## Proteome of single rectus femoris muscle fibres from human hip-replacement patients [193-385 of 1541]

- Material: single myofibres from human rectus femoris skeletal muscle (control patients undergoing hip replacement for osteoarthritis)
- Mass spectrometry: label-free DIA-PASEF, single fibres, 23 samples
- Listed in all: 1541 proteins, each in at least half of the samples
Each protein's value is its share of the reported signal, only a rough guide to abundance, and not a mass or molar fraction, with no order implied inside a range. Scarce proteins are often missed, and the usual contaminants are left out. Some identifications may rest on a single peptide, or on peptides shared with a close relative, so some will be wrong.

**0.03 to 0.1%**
- ACYP2
- ADPRHL1
- AHSG
- AMPD1
- APOB
- APOD
- CAMK2D
- CFL1
- CHCHD3
- COX4I1
- COX5A
- COX7A1
- CYB5R1
- DLAT
- EEF2
- EIF2B2
- ESD
- FBP2
- GSN
- HADH
- HPX
- HSP90AA1
- HSPD1
- IGLC2
- KLHL40
- LTF
- LUM
- MSN
- MYOZ3
- NDUFV1
- PHB1
- PHB2
- PPIA
- PPP2R1A
- PSMA7
- PSMB1
- RAB12
- SERPINA3
- SOD2
- SUCLA2
- SYNPO2L
- TUBB

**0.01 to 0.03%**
- A2M
- ACAA2
- ACADM
- ACADS
- ACSL1
- AGL
- ALDH9A1
- ANXA11
- ANXA5
- ANXA7
- ARG1
- ARHGDIA
- ATP1B1
- ATP2C1
- ATP5IF1
- ATP5MF
- ATP5MK
- BAG3
- BLVRB
- BSG
- C3
- CA1
- CACNA2D1
- CALR
- CALU
- CAMK2G
- CAP2
- CAPN1
- CAPN3
- CAV1
- CAVIN1
- CBR1
- CDH13
- CIRBP
- CISD1
- COQ9
- COX5B
- CRAT
- CSTB
- CTSD
- CYB5B
- CYB5R3
- DBI
- DCN
- DIABLO
- DSP
- ECHS1
- ECI1
- EEF1B2
- EEF1D
- EEF1G
- EIF4A2
- EIF6
- ETFA
- ETFB
- FGA
- FGG
- FH
- FLNA
- FTH1
- GDI2
- GPD1L
- GRHPR
- GSTM2
- GSTP1
- H1-0
- HEBP2
- HIBCH
- HSDL2
- IDH3A
- IGHM
- IGKV3-20
- IGKV3-7
- IGKV3D-11
- LDHB
- LGALS1
- MACROD1
- MAPRE2
- MAPT
- ME1
- MTARC2
- MYBPH
- MYH1
- MYH13
- MYH6
- MYH8
- MYH9
- MYL6B
- MYLK2
- MYOM3
- MYOZ2
- NACA
- NDRG2
- NDUFA10
- NDUFA4
- NDUFA7
- NDUFA9
- NDUFAB1
- NDUFB4
- NDUFS2
- NDUFS3
- NDUFS4
- NDUFV2
- NNT
- NPEPPS
- NPM1
- NT5C3A
- OGDH
- OLA1
- ORM2
- PACSIN3
- PADI2
- PBXIP1
- PCBP1
- PCMT1
- PDAP1
- PDLIM1
- PHPT1
- PNP
- PSMA3
- PSMA4
- PSMA6
- PSMB6
- PSMB7
- PTGES3
- PURA
- QDPR
- RAB1B
- RNH1
- RPL17
- RPLP2
- S100A16
- SERPINA4
- SLC25A11
- SLC25A12
- SLMAP
- SMTNL1
- STIP1
- SYNPO
- TALDO1
- UBE2D3
- UBE2L3
- VAPB
- VCL
- VCP
- VIM
- WDR1
- XIRP1
- YBX3
- YWHAZ
- ZC3H8